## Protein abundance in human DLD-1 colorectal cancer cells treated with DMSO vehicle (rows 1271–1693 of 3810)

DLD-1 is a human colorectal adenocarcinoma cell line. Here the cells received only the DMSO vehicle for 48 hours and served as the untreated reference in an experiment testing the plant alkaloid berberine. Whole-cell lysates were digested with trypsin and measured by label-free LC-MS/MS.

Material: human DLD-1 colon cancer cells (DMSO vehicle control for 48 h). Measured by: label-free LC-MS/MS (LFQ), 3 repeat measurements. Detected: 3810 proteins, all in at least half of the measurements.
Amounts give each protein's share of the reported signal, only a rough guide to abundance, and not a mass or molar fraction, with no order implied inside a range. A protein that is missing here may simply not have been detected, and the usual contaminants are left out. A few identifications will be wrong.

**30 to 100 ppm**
- AASDHPPT
- ABHD11
- ACACA
- ACADM
- ACO1
- ACOX1
- ADAM10
- ADD3
- ADGRE5
- ADSL
- AHCYL1
- AKR7A2
- ALDH3A1
- AP1B1
- AP2A2
- ARF5
- ARFIP1
- ARHGEF16
- ARID1A
- ARL1
- ARL3
- ARPC5L
- ATP1B1
- ATP1B3
- ATP2B1
- ATP5MG
- ATP5PF
- BAG6
- BCAS2
- BCAT2
- BID
- BIN1
- BLVRA
- BMS1
- BUD31
- CAB39
- CAMK2D
- CARHSP1
- CARM1
- CBFB
- CBX1
- CCN1
- CD59
- CD81
- CD99
- CDC42BPA
- CDK11B/CDK11A
- CDK7
- CELF1
- CHCHD2/CHCHD2P9
- CHERP
- CHMP5
- CHTOP
- CIAO1
- CIAPIN1
- CLINT1
- CLIP1
- CLPX
- CLTB
- CMAS
- CNOT1
- CNP
- COPS3
- COPS6
- COX6B1
- CPNE1
- CPSF7
- CRK
- CRKL
- CRYBG1
- CSNK2A2
- CSTF3
- CTNNBL1
- CUL1
- CUL4B
- CYB5A
- CYRIB
- DCPS
- DCXR
- DDX39A
- DFFA
- DIABLO
- DLG1
- DNAJA3
- DNAJC3
- DNPH1
- DNTTIP2
- DPY30
- DRAP1
- DYNLL2
- EBP
- EDC4
- EEF1A2
- EEF1E1
- EGFR
- EHD4
- EIF2B2
- EIF4E
- EMD
- EMG1
- ENAH
- ENOPH1
- ENSA
- ESF1
- EXOSC10
- EXOSC2
- F11R
- FAF2
- FAM50A
- FAM83H
- FAM98A
- FAM98B
- FKBP2
- FTH1
- GALE
- GAR1
- GCC2
- GDPD3
- GET3
- GGCT
- GMFB
- GNA11
- GNAI3
- GNPDA1
- GOPC
- GPD2
- GPS1
- GSPT2
- GSTK1
- GTF2F1
- GTF2I
- H1-10
- HACD3
- HAT1
- HBS1L
- HDAC2
- HDGFL2
- HDHD5
- HEBP1
- HECTD1
- HEXIM1
- HGS
- HIBCH
- HK2
- HM13
- HMGB3
- HMGN1
- HMOX2
- HNRNPH2
- HNRNPLL
- HSBP1
- HSPA4L
- HSPBP1
- HTATIP2
- HTATSF1
- HYPK
- IARS2
- IGF2BP3
- IK
- IL18
- ILK
- ILKAP
- IPO4
- IST1
- ITGA3
- ITGAV
- ITPR3
- LBR
- LIMS1
- LIN7C
- LLGL2
- LMO7
- LPP
- LSM14A
- LSM2
- LSM4
- LSM6
- LSM8
- LSR
- LYPLA1
- LYPLA2
- MBNL1
- MCFD2
- MCTS1
- MDC1
- MEMO1
- MESD
- MLEC
- MMS19
- MOV10
- MPHOSPH10
- MPST
- MRPL1
- MRPL11
- MRPL45
- MRPS18B
- MRPS22
- MRPS31
- MRPS34
- MSI2
- MTCH2
- MTDH
- MTHFD1L
- MYCBP
- MYG1
- MYO1D
- NAA50
- NAE1
- NAGK
- NAXE
- NCEH1
- NCKAP1
- NDUFA5
- NDUFAB1
- NDUFB10
- NDUFS2
- NDUFS3
- NDUFS5
- NEK9
- NFKB2
- NHLRC2
- NIP7
- NIT2
- NLN
- NMD3
- NNT
- NOC3L
- NOP14
- NOP16
- NPLOC4
- NPM3
- NUCB1
- NUDCD1
- NUDCD2
- NUFIP2
- NUP133
- NUP205
- NUP210
- NUP54
- NUP62
- NXF1
- OCIAD1
- OGA
- OXCT1
- OXSR1
- P4HA1
- PAIP1
- PAWR
- PCNP
- PCYOX1
- PCYT2
- PDCD10
- PDCD6
- PDE12
- PDS5A
- PDXDC1
- PEPD
- PFDN1
- PHF6
- PIN1
- PLAA
- PLRG1
- PMM2
- PMPCB
- PNPO
- POLA1
- POLR1C
- POLR2A
- POLR2E
- PPFIBP1
- PPIH
- PPP1CB
- PPP1R7
- PPP2R1B
- PPP3CA
- PPP5C
- PPP6R3
- PPT1
- PRMT3
- PRPF31
- PRPF4
- PRRC2A
- PSME4
- PSPH
- PTK7
- PTMS
- PTPA
- PTPN1
- PTPN23
- PUM3
- PUS7
- PWP2
- PXN
- PYGB
- PYM1
- RAB18
- RAB3GAP1
- RAB8A
- RAD23A
- RAE1
- RALB
- RANBP3
- RAP1GDS1
- RAVER1
- RBM10
- RBM12
- RBM28
- RBM47
- REEP5
- RFC2
- RFC5
- RGS10
- RHOG
- RLIG1
- RNPS1
- RO60
- RPA3
- RPAP3
- RPL39P5/RPL39
- RPRD1B
- RRP1
- RRP1B
- S100A13
- SACM1L
- SAE1
- SATB2
- SCAF4
- SCARB2
- SCRIB
- SCRN1
- SDF2L1
- SDF4
- SDHB
- SEC22B
- SEC23IP
- SEC24C
- SEC61B
- SERPINB6
- SF3B4
- SF3B6
- SH3GL1
- SH3GLB2
- SLC25A1
- SLC25A10
- SLC25A22
- SLTM
- SMAP
- SMARCC2
- SMCHD1
- SMNDC1
- SMS
- SNRPF
- SNX1
- SNX6
- SNX9
- SPAG9
- SPCS2
- SPTLC1
- SRI
- SRP54
- SRPK1
- ST14
- STAM
- STAT3
- STRBP
- STT3B
- STXBP2
- SUMO1
- SUPT6H
- SURF4
- SYMPK
- SYNE1
- TBL3
- TIA1
- TIMM13
- TIMM44
- TKFC
- TM9SF2
- TMA7
- TMED9
- TMEM43
- TMX1
- TNKS1BP1
- TNS3
- TOMM22
- TOR1AIP1
- TOR1AIP2
- TPM1
- TRA2A
- TRIM16
- TRIP11
- TSFM
- TSNAX
- TTC27
- TUBG1/TUBG2
- TXNDC12
- UFL1
- UFM1
- UHRF1
- UNC45A
- UQCRB
- USP10
- USP39
- USP47
- USP9X
- UTP14A
- UTP15
- VAMP3
- VPS16
- VPS26A
- VTA1
- WASHC2A
- WBP11
- WDR3
- WDR36
- WDR43
- WDR5
- YTHDF2
- ZC3H14
- ZC3HAV1
- ZFR
- ZNF207
- ZRANB2